clec-4 C-type LECtin in Caenorhabditis elegans [Q9NAK5]

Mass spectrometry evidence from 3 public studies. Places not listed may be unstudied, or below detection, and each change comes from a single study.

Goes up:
• UV-B (60 mJ/cm2, 6 h) vs mock treatment, in whole L1 larvae of Caenorhabditis elegans (wild type N2): 6.6× (n=5)
• UV-B (60 mJ/cm2, 6 h) vs mock treatment, in whole L1 larvae of Caenorhabditis elegans lin-52(n771) mutants: 5.2× (n=5)
• day 5 vs day 1 of adulthood, wild type, in whole adult C. elegans worms: 3.8× (n=4)
• cisplatin (300 ug/ml, 6 h) vs untreated, in 1-day-old adult Caenorhabditis elegans wild-type worms: 4.4× (n=4)
• cisplatin (300 ug/ml, 6 h) vs untreated, in sek-1 mutants, in 1-day-old adult Caenorhabditis elegans sek-1 mutant worms: 3× (n=4)